## Neurospora crassa NCU10747, Nucleoporin Pom152 [A7UWA2]

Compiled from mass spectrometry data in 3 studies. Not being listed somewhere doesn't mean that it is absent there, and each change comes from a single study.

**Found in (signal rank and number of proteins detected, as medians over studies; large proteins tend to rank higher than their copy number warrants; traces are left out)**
conidia | rank 680 of 3600 (1 study)
mycelium | rank 750 of 3600 (1 study)
cultured cells | rank 800 of 3200 (2 studies, 710 to 890)